== LOC101249580 (Proteasome subunit beta) in Solanum lycopersicum ==

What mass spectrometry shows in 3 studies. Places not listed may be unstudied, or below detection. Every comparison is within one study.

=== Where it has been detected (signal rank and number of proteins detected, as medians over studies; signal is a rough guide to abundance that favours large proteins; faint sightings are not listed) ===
leaf: rank 200 of 2100 (1 study)
stamen: rank 790 of 2100 (1 study)

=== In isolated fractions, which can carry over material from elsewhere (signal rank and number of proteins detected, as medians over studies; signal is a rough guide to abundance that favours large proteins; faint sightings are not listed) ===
phloem exudate: rank 330 of 1900 (1 study)